== Mouse lung phosphoinositide molecular species ==

Lungs were taken from perfused 8-week-old male C57BL/6J mice and snap-frozen. Phosphoinositide lipids were extracted, methylated and separated by supercritical fluid chromatography before MRM mass spectrometry. The method resolves phosphatidylinositol and its mono-, bis- and tris-phosphorylated forms, including positional isomers.

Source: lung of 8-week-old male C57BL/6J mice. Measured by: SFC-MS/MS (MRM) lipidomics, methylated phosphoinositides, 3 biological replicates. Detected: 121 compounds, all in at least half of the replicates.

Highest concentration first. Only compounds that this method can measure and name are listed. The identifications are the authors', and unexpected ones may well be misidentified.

rank	molecule	detected_in
1	PI 38:4	3/3
2	PIP2(4,5) 38:4	3/3
3	PI 38:6	3/3
4	PI 38:5	3/3
5	PIP 38:4	3/3
6	PI 32:0	3/3
7	PI 36:1	3/3
8	PI 40:6	3/3
9	PI 38:3	3/3
10	PI 32:1	3/3
11	PIP2(4,5) 38:3	3/3
12	PI 40:5	3/3
13	PI 34:1	3/3
14	PIP2(3,5) 38:4	3/3
15	PIP2(4,5) 36:4	3/3
16	PIP 38:3	3/3
17	PIP2(4,5) 38:5	3/3
18	PI 36:0	3/3
19	PIP 36:4	3/3
20	PI 40:4	3/3
21	PIP2(4,5) 40:5	3/3
22	PIP2(4,5) 36:2	3/3
23	PIP 38:5	3/3
24	PIP2(4,5) 40:6	3/3
25	PI 40:7	3/3
26	PI 34:0	3/3
27	PIP2(4,5) 36:3	3/3
28	PIP2(3,4) 38:4	3/3
29	PIP 36:2	3/3
30	PIP2(4,5) 38:6	3/3
31	PIP 38:6	3/3
32	PIP 40:5	3/3
33	PIP 40:6	3/3
34	PIP2(4,5) 40:4	3/3
35	PIP 36:3	3/3
36	PIP 34:2	3/3
37	PIP2(4,5) 34:2	3/3
38	PIP 34:1	3/3
39	PIP2(4,5) 38:2	3/3
40	PIP2(4,5) 36:1	3/3
41	PIP 40:4	3/3
42	PIP 36:1	3/3
43	PIP2(4,5) 34:1	3/3
44	PIP2(3,5) 36:4	3/3
45	PIP 38:2	3/3
46	PI 36:6	3/3
47	PIP2(3,4) 38:3	3/3
48	PIP2(3,5) 38:3	3/3
49	PIP2(4,5) 40:7	3/3
50	PIP2(3,5) 36:2	3/3
51	PIP2(3,5) 40:5	3/3
52	PIP 40:7	3/3
53	PIP 34:0	3/3
54	PIP 36:5	3/3
55	PIP2(3,4) 36:4	3/3
56	PIP2(3,5) 40:6	3/3
57	PIP 40:3	3/3
58	PIP 32:1	3/3
59	PIP 36:0	3/3
60	PIP2(4,5) 40:3	3/3
61	PIP2(4,5) 36:5	3/3
62	PIP2(3,4) 40:5	3/3
63	PIP2(3,5) 36:1	3/3
64	PIP2 36:2	3/3
65	PIP2(3,5) 36:3	3/3
66	PIP2(3,5) 34:2	3/3
67	PIP2(3,5) 40:4	3/3
68	PIP2(3,5) 38:5	3/3
69	PIP2(3,4) 38:5	3/3
70	PIP3 38:4	3/3
71	PIP2(3,5) 34:1	3/3
72	PIP2(4,5) 32:1	3/3
73	PIP2(3,4) 40:6	3/3
74	PIP2(3,5) 38:6	3/3
75	PIP 32:2	3/3
76	PIP2 36:1	3/3
77	PIP2(3,4) 38:6	3/3
78	PIP 36:6	3/3
79	PIP2(3,4) 36:3	3/3
80	PIP2 34:2	3/3
81	PIP2 34:1	3/3
82	PIP2(3,4) 40:4	3/3
83	PIP2(3,5) 38:2	3/3
84	PIP2(3,4) 38:2	3/3
85	PIP2(4,5) 32:2	3/3
86	PIP2(3,5) 40:7	3/3
87	PIP2(3,5) 40:3	3/3
88	PIP2(3,5) 32:1	3/3
89	PIP2(3,5) 36:0	3/3
90	PIP2(3,4) 40:7	3/3
91	PIP2 32:1	3/3
92	PIP2(3,5) 36:5	3/3
93	PIP3 36:4	3/3
94	PIP3 40:5	3/3
95	PIP2(3,4) 36:5	3/3
96	PIP3 38:3	3/3
97	PIP3 40:6	3/3
98	PIP2(3,4) 40:3	3/3
99	PIP3 38:5	3/3
100	PIP3 36:3	3/3
101	PIP3 38:6	3/3
102	PIP2(3,4) 36:6	3/3
103	PIP3 36:2	3/3
104	PIP3 34:2	3/3
105	PIP2(4,5) 36:6	3/3
106	PIP3 32:2	3/3
107	PIP3 40:4	3/3
108	PIP3 38:2	3/3
109	PIP3 34:1	3/3
110	PIP3 36:1	3/3
111	PIP3 32:0	3/3
112	PIP2(3,5) 32:2	3/3
113	PIP3 40:3	3/3
114	PIP2 32:2	3/3
115	PIP3 32:1	3/3
116	PIP3 40:7	3/3
117	PIP3 36:5	3/3
118	PIP3 36:0	3/3
119	PIP3 34:0	3/3
120	PIP2(3,5) 36:6	3/3
121	PIP3 36:6	2/3

Here PI(4,5)P2 38:4 ranks second, just after PI 38:4 and ahead of most PI species, and the 38:4 monophosphate is also high. Saturated or near-saturated PI 32:0 and 32:1 are notable. Lung is a mixture of epithelial, endothelial and immune cells.